Title: PF3D7_1021300 Apicoplast integral membrane protein, putative in Plasmodium falciparum

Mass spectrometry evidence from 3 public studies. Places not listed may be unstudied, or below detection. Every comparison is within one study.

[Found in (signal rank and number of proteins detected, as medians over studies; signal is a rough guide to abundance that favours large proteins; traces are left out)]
- gametocytes; no. 1100 of 4300 (1 study)
- cultured cells; no. 1800 of 3800 (2 studies, 1700 to 1900)
- asexual blood stage (Plasmodium falciparum with Homo sapiens); no. 3100 of 5900 (1 study)

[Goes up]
- GD1 knockout vs wild type, day 5 [Plasmodium falciparum gametocytes in cultured human red blood cells]: 1.5× (n=5)